LOC100193720 (40S ribosomal protein S25-1), Zea mays

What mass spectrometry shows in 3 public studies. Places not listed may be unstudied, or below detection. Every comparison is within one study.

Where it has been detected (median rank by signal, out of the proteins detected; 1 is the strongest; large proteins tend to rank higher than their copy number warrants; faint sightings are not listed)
- leaf [rank 460 of 1700 (1 study)]
- root (Zea mays with Herbaspirillum seropedicae) [rank 560 of 1000 (1 study)]
- root [rank 1000 of 2200 (1 study)]

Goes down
- water stress vs well-watered [leaves of drought-sensitive popcorn inbred line L61 (Zea mays var. everta)]: 12x (n=3)